## pal Peptidoglycan-associated lipoprotein, Pseudomonas putida

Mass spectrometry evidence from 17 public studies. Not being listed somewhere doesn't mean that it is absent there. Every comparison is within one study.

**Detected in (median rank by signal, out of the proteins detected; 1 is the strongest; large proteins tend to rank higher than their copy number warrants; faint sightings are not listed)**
cultured cells — no. 110 of 2000 (17 studies, middle half 83 to 170)

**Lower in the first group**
48 h vs 8 h in tubes [Pseudomonas putida KT2440 engineered strain 2595]: 1.7-fold (n=3)

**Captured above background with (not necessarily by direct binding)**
PQQ2 probe vs native PQQ [Pseudomonas putida KT2440 cells labeled in situ and enriched on streptavidin]: 5.3-fold (n=4)
PQQ4 probe vs native PQQ [Pseudomonas putida KT2440 cells labeled in situ and enriched on streptavidin]: 2.7-fold (n=4)